# Homo sapiens Tyrosine-protein phosphatase non-receptor type substrate 1 (SIRPA) (entries 1 to 229 of 458)

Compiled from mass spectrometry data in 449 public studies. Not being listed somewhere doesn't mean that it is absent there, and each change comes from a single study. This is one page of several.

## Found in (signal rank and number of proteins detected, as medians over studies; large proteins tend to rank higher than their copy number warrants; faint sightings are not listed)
• perirhinal cortex [rank 35 of 4900 (1 study)]
• temporal cortex [rank 100 of 4800 (2 studies, 90 to 110)]
• cerebral cortex [rank 140 of 5500 (4 studies, 120 to 390)]
• premotor cortex [rank 120 of 3700 (1 study)]
• brain [rank 170 of 3800 (7 studies, 69 to 590)]
• motor cortex [rank 170 of 3000 (1 study)]
• entorhinal cortex [rank 230 of 4800 (1 study)]
• substantia nigra [rank 230 of 4800 (3 studies, 180 to 450)]
• breast milk [rank 38 of 78 (1 study)]
• urine [rank 160 of 1300 (10 studies, middle half 120 to 200)]
• temporal lobe [rank 280 of 3800 (1 study)]
• CA1 region of hippocampus [rank 330 of 5300 (1 study)]
• hippocampus [rank 320 of 4200 (3 studies, 120 to 350)]
• olfactory bulb [rank 290 of 3300 (1 study)]
• cerebellar cortex [rank 190 of 1500 (1 study)]
• cerebellum [rank 310 of 3700 (3 studies, 120 to 360)]
• brain parenchyma [rank 120 of 570 (1 study)]
• frontal cortex [rank 310 of 3700 (5 studies, 180 to 420)]
• parietal cortex [rank 320 of 3700 (1 study)]
• white matter [rank 250 of 2000 (6 studies, 180 to 630)]
• occipital cortex [rank 350 of 3800 (1 study)]
• cerebrospinal fluid [rank 160 of 780 (17 studies, middle half 120 to 230)]
• K029A cells [rank 480 of 6600 (1 study)]
• neutrophils [rank 370 of 3200 (3 studies, 350 to 420)]
• blood neutrophils [rank 360 of 3100 (9 studies, middle half 300 to 410)]
• dorsolateral prefrontal cortex [rank 370 of 2800 (1 study)]
• SK-MEL-28 cells [rank 630 of 7000 (2 studies, 610 to 660)]
• hippocampal graft (Homo sapiens with Mus musculus) [rank 720 of 7600 (1 study)]
• prefrontal cortex [rank 360 of 1600 (3 studies, 170 to 400)]
• middle temporal gyrus [rank 520 of 3200 (1 study)]
• brainstem [rank 590 of 4000 (1 study)]
• sensorimotor cortex [rank 530 of 3200 (1 study)]
• monocyte-derived mature dendritic cells (Homo sapiens with Human alphaherpesvirus 2) [rank 590 of 3900 (1 study)]
• monocyte-derived mature dendritic cells [rank 590 of 3900 (1 study)]
• dentate gyrus [rank 680 of 4900 (1 study)]
• mature monocyte-derived dendritic cells (Homo sapiens with human herpesvirus 1) [rank 610 of 3800 (1 study)]
• OCI-AML2 cells [rank 780 of 6100 (1 study)]
• mature monocyte-derived dendritic cells [rank 630 of 3800 (1 study)]
• monocyte-derived mature dendritic cells (Homo sapiens with Human alphaherpesvirus 1) [rank 640 of 3900 (1 study)]
• mature monocyte-derived dendritic cells (Homo sapiens with human herpesvirus 2) [rank 660 of 3800 (1 study)]
• amygdala [rank 440 of 1700 (1 study)]
• brain capillary [rank 220 of 390 (1 study)]
• monocyte-derived macrophages [rank 780 of 5000 (8 studies, middle half 590 to 920)]
• aqueous humor [rank 380 of 940 (4 studies, 200 to 560)]
• iPSC-derived microglia [rank 1000 of 6500 (3 studies, 980 to 1400)]
• glioblastoma tumor [rank 710 of 3100 (1 study)]
• cerebral arteries [rank 280 of 430 (1 study)]
• U937 cells [rank 1100 of 5800 (5 studies, 990 to 2500)]
• synovial fibroblasts [rank 660 of 2200 (1 study)]
• foreskin fibroblasts [rank 1300 of 7200 (1 study)]
• adrenal gland [rank 1300 of 6900 (2 studies, 920 to 1700)]
• surgical drain fluid [rank 660 of 1700 (1 study)]
• proximal tubular epithelial cells [rank 1300 of 6400 (1 study)]
• bile [rank 730 of 2000 (2 studies, 580 to 880)]
• SIG-M5 cells [rank 1300 of 5800 (1 study)]
• gingival crevicular fluid [rank 510 of 880 (1 study)]
• bronchoalveolar lavage fluid [rank 760 of 1900 (4 studies, 280 to 1500)]
• monocytes [rank 950 of 3000 (3 studies, 570 to 1100)]
• PL-21 cells [rank 1300 of 5700 (1 study)]
• OCI-AML3 cells [rank 1400 of 6000 (1 study)]
• Purkinje cells [rank 1000 of 3400 (1 study)]
• sputum [rank 940 of 2600 (1 study)]
• RCC4 cells [rank 1500 of 6300 (1 study)]
• renal proximal tubular epithelial cells (Homo sapiens with BK polyomavirus) [rank 1700 of 7500 (1 study)]
• lymph node perfusate [rank 750 of 1500 (1 study)]
• renal proximal tubular epithelial cells [rank 1700 of 7500 (1 study)]
• peripheral blood AML blasts [rank 1500 of 5500 (1 study)]
• lung microvascular endothelial cells [rank 1400 of 4600 (1 study)]
• U1 cells (Homo sapiens with Human immunodeficiency virus 1) [rank 1600 of 6400 (1 study)]
• 451Lu cells [rank 1300 of 4000 (1 study)]
• drain fluid [rank 790 of 1500 (1 study)]
• liver endothelial cells [rank 1900 of 8400 (1 study)]
• N/TERT-1 keratinocytes [rank 1700 of 6900 (1 study)]
• thrombus [rank 750 of 1200 (1 study)]
• glomerulus [rank 930 of 1900 (1 study)]
• dermal lymphatic endothelial cells [rank 1500 of 4600 (1 study)]
• 3D bone model [rank 1300 of 3300 (1 study)]
• medulla oblongata [rank 1200 of 2900 (1 study)]
• mesangial cells [rank 1900 of 6800 (1 study)]
• podocytes [rank 1200 of 2900 (1 study)]
• iPSC-derived macrophages [rank 1500 of 4500 (4 studies, 860 to 2600)]
• pelvis bone marrow [rank 1700 of 5500 (1 study)]
• THP-1 macrophages [rank 1700 of 5200 (6 studies, 950 to 4300)]
• intermediate monocytes [rank 1500 of 4100 (1 study)]
• A549 cells (Homo sapiens with Simian adenovirus Y25 with Severe acute respiratory syndrome coronavirus 2) [rank 1900 of 6400 (1 study)]
• gingival crevicular fluid (Homo sapiens with microbial community) [rank 1200 of 2500 (1 study)]
• JHOC-5 cells [rank 2000 of 6900 (2 studies, 1600 to 2300)]
• uterine fluid [rank 1200 of 2400 (1 study)]
• HBLAK cells [rank 1200 of 2400 (1 study)]
• ARPE-19 cells [rank 2200 of 8300 (1 study)]
• valve interstitial cells [rank 2100 of 7600 (1 study)]
• MM6 cells [rank 1900 of 5900 (1 study)]
• ML-2 cells [rank 1900 of 5800 (1 study)]
• synovial membrane [rank 2100 of 7000 (1 study)]
• OCI-AML5 cells [rank 1900 of 5900 (1 study)]
• Mono-Mac-6 cells [rank 2000 of 6000 (1 study)]
• aortic endothelial cells [rank 2000 of 6100 (2 studies, 1400 to 2600)]
• peripheral blood leukemia cells [rank 1900 of 5600 (3 studies, 1700 to 2700)]
• H1975 cells [rank 1400 of 3000 (1 study)]
• lung [rank 2500 of 8800 (3 studies, 2000 to 5700)]
• tumor interstitial fluid [rank 1300 of 2200 (1 study)]
• pleura [rank 2000 of 5500 (1 study)]
• blood outgrowth endothelial cells [rank 2500 of 8300 (1 study)]
• cardiac endothelial cells [rank 2500 of 8400 (1 study)]
• lung endothelial cells [rank 2500 of 8500 (1 study)]
• iris [rank 1500 of 2800 (1 study)]
• SKM-1 cells [rank 2200 of 6000 (1 study)]
• endothelial colony forming cells [rank 2600 of 8300 (1 study)]
• AML blasts [rank 2000 of 5000 (1 study)]
• AML cells [rank 2200 of 5800 (2 studies, 1900 to 2500)]
• glioblastoma primary cells [rank 1600 of 3200 (1 study)]
• SK-OV-3 cells [rank 2000 of 4900 (1 study)]
• pelvis [rank 2100 of 5400 (1 study)]
• OCI cells [rank 1600 of 2900 (1 study)]
• skin fibroblasts [rank 1900 of 4300 (4 studies, 1300 to 2800)]
• pancreatic tumor [rank 2600 of 7600 (1 study)]
• HUVEC-CS cells [rank 2300 of 5900 (1 study)]
• A549 cells (Homo sapiens with Influenza A virus) [rank 2700 of 8600 (1 study)]
• A673 cells [rank 2300 of 5900 (2 studies, 1500 to 3100)]
• kidney tubular epithelial cells [rank 2900 of 9200 (1 study)]
• dermal fibroblasts [rank 2300 of 5700 (7 studies, 55 to 4200)]
• iPSC-derived cortical neurons [rank 2100 of 4600 (1 study)]
• hTERT RPE-1 cells [rank 2700 of 7800 (2 studies, 2600 to 2800)]
• head and neck squamous cell carcinoma tumor [rank 2900 of 9200 (1 study)]
• MRC-5 cells (Homo sapiens with Simian adenovirus Y25 with Severe acute respiratory syndrome coronavirus 2) [rank 2400 of 5900 (1 study)]
• skull [rank 2200 of 5100 (1 study)]
• carotid atherosclerotic plaque [rank 2100 of 4400 (1 study)]
• brain endothelial cells [rank 2900 of 8500 (1 study)]
• NB4 cells [rank 2500 of 6000 (1 study)]
• MRC-5 cells [rank 2400 of 5900 (1 study)]
• MOLM-13 cells [rank 2800 of 7600 (2 studies, 1400 to 4200)]
• CD34+ hematopoietic stem/progenitor cells [rank 2700 of 7000 (1 study)]
• aortic valve [rank 2000 of 3800 (1 study)]
• EA.hy926 cells [rank 2900 of 7900 (2 studies, 2500 to 3300)]
• THP-1 cells (Homo sapiens with Mycobacterium marinum) [rank 1800 of 3100 (1 study)]
• ERα-CALUX cells [rank 2300 of 4700 (1 study)]
• vertebra [rank 2500 of 5700 (1 study)]
• SaOS-2 cells [rank 2800 of 7000 (1 study)]
• EOL-1 cells [rank 2500 of 5900 (1 study)]
• sonicate fluid [rank 1800 of 2700 (1 study)]
• iPSC-derived cardiomyocytes [rank 2300 of 4600 (4 studies, 1600 to 5200)]
• SNU-387 cells [rank 2700 of 6300 (2 studies, 2300 to 3100)]
• kidney endothelial cells [rank 3100 of 8500 (1 study)]
• breast tumor [rank 2800 of 6700 (1 study)]
• LX-2 cells [rank 2900 of 7300 (2 studies, 2100 to 3700)]
• vertebra bone marrow [rank 2500 of 5400 (1 study)]
• Huh7 cells (Homo sapiens with SARS coronavirus) [rank 2800 of 6500 (1 study)]
• THP-1 cells [rank 2700 of 6000 (9 studies, middle half 2400 to 3200)]
• thoracic aorta [rank 2900 of 6800 (1 study)]
• osteosarcoma cells [rank 2900 of 7100 (1 study)]
• melanoma [rank 3000 of 7300 (3 studies, 2700 to 3400)]
• HFFF-TERT fibroblasts (Homo sapiens with human cytomegalovirus) [rank 2700 of 5800 (1 study)]
• PLB-985 cells [rank 2700 of 5900 (1 study)]
• stem cell-derived cardiomyocyte aggregates [rank 2300 of 4000 (1 study)]
• HFFF2 cells (Homo sapiens with Human betaherpesvirus 5) [rank 3000 of 6800 (1 study)]
• KBM-7 cells [rank 3100 of 7500 (1 study)]
• cortical organoids [rank 2500 of 4900 (1 study)]
• glioblastoma [rank 2900 of 6400 (3 studies, 460 to 3000)]
• metastatic pancreatic ductal adenocarcinoma tumor [rank 3000 of 7000 (1 study)]
• T24 cells [rank 3200 of 7700 (2 studies, 1800 to 4600)]
• myotubes [rank 2500 of 4800 (1 study)]
• MV4-11 cells [rank 2900 of 6300 (4 studies, 2000 to 4800)]
• bile duct [rank 2500 of 4600 (1 study)]
• pericytes (Homo sapiens with Severe acute respiratory syndrome coronavirus 2) [rank 3000 of 6500 (1 study)]
• bone marrow mesenchymal stem cells [rank 3100 of 7100 (1 study)]
• SUM159PT cells [rank 3200 of 7200 (1 study)]
• stratum corneum [rank 2200 of 3500 (1 study)]
• fibroblasts (Homo sapiens with Human betaherpesvirus 5) [rank 3100 of 6900 (1 study)]
• HL-60 cells [rank 2800 of 5700 (1 study)]
• cultured adipocytes [rank 2900 of 6000 (1 study)]
• SK-MEL-2 cells [rank 3100 of 6600 (1 study)]
• SNU-423 cells [rank 3100 of 6600 (1 study)]
• coronary artery smooth muscle cells [rank 2300 of 3600 (2 studies, 2300 to 2400)]
• leukemic stem/progenitor cells [rank 3400 of 7800 (1 study)]
• cartilage chondrocytes [rank 2200 of 3100 (1 study)]
• mobilized peripheral blood CD34+ cells [rank 3500 of 8300 (1 study)]
• skull bone marrow [rank 2600 of 4300 (1 study)]
• iPSC-derived cardioids [rank 2600 of 4600 (1 study)]
• MEL202 R625G-DEG cells [rank 3500 of 7900 (1 study)]
• 1321N1 cells [rank 4100 of 11000 (1 study)]
• dermal microvascular endothelial cells [rank 3200 of 6700 (2 studies, 2600 to 3700)]
• Caco-2 cells [rank 3400 of 7400 (1 study)]
• HUVEC [rank 3700 of 8900 (2 studies, 2700 to 4700)]
• pancreatic neuroendocrine neoplasm [rank 3300 of 7000 (1 study)]
• U2OS cells [rank 3400 of 7400 (7 studies, 1300 to 5000)]
• lung tumor [rank 3200 of 6600 (3 studies, 3100 to 3400)]
• tumor-associated macrophages [rank 2700 of 4700 (2 studies, 1400 to 4000)]
• pericytes (Homo sapiens with Human immunodeficiency virus 1 with Severe acute respiratory syndrome coronavirus 2) [rank 3200 of 6500 (1 study)]
• granulosa cells [rank 3000 of 5700 (1 study)]
• tumor [rank 3100 of 6200 (1 study)]
• Caco-2 cells (Homo sapiens with Severe acute respiratory syndrome coronavirus 2) [rank 3400 of 7400 (1 study)]
• A549 cells [rank 3400 of 7400 (14 studies, middle half 2800 to 4000)]
• Huh7 cells (Homo sapiens with Severe acute respiratory syndrome coronavirus 2) [rank 3500 of 7600 (1 study)]
• Hs 578T cells [rank 3100 of 5800 (1 study)]
• Ewing sarcoma xenograft tumors (Homo sapiens with Mus musculus) [rank 3000 of 5600 (1 study)]
• giant cell tumor of bone cells [rank 3400 of 7000 (1 study)]
• skin [rank 2900 of 5200 (3 studies, 2200 to 3300)]
• liver [rank 3200 of 6000 (6 studies, 1800 to 3900)]
• astrocytes [rank 3200 of 5600 (1 study)]
• Calu-3 cells [rank 3700 of 7400 (1 study)]
• right atrium [rank 3100 of 5200 (2 studies)]
• mesenchymal stem cells [rank 3600 of 6900 (2 studies, 3200 to 3900)]
• HFFF2 cells [rank 3500 of 6700 (1 study)]
• BT-549 cells [rank 3200 of 5400 (2 studies, 1900 to 4500)]
• astrocytes (Homo sapiens with Human immunodeficiency virus 1 with Severe acute respiratory syndrome coronavirus 2) [rank 3300 of 5600 (1 study)]
• Huh7 cells [rank 3800 of 7600 (7 studies, 3300 to 5400)]
• A549-ACE2 cells [rank 3500 of 6300 (1 study)]
• pancreas [rank 3500 of 6200 (1 study)]
• urothelial cells [rank 3800 of 7500 (1 study)]
• Flp-In T-REx 293 cells [rank 4000 of 8300 (1 study)]
• OV231 cells [rank 3700 of 7200 (1 study)]
• MM.1S cells [rank 3700 of 7100 (2 studies, 1900 to 5600)]
• AsPC-1 cells [rank 3600 of 6700 (1 study)]
• midbrain organoids [rank 3500 of 6300 (1 study)]
• HFFF-TERT fibroblasts (Homo sapiens with Human betaherpesvirus 5) [rank 3700 of 7000 (2 studies, 3400 to 4000)]
• breast [rank 3600 of 6600 (2 studies, 3500 to 3700)]
• Kasumi-1 cells [rank 3500 of 5900 (1 study)]
• HepG2 cells [rank 4100 of 8200 (5 studies, 3700 to 5300)]
• A549-ACE2 cells (Homo sapiens with Severe acute respiratory syndrome coronavirus 2) [rank 3600 of 6300 (1 study)]
• Calu-3 cells (Homo sapiens with Severe acute respiratory syndrome coronavirus 2) [rank 3900 of 7400 (1 study)]
• colorectal tumor [rank 4500 of 10000 (1 study)]
• urothelial cells (Homo sapiens with BK polyomavirus) [rank 4000 of 7500 (1 study)]
• fibroblasts [rank 3800 of 7000 (4 studies, 2100 to 4600)]
• A375 cells [rank 4100 of 7900 (2 studies, 3600 to 4500)]
• A549-hACE2 cells [rank 3800 of 6700 (1 study)]
• osteoblasts [rank 3900 of 7100 (1 study)]
• fibroblasts (Homo sapiens with human cytomegalovirus) [rank 3800 of 6600 (1 study)]
• astrocytes (Homo sapiens with Severe acute respiratory syndrome coronavirus 2) [rank 3500 of 5600 (1 study)]
• PC-3 cells [rank 4100 of 7700 (2 studies, 2000 to 6200)]